## GAA – P-type domain-containing protein, Macaca fascicularis

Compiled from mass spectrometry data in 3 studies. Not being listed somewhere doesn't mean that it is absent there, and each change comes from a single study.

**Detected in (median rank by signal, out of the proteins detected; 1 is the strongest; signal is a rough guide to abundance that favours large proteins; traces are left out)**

• sperm: no. 480 of 1500 (1 study)
• liver: no. 1400 of 4300 (1 study)
• cerebral cortex: no. 3100 of 5300 (1 study)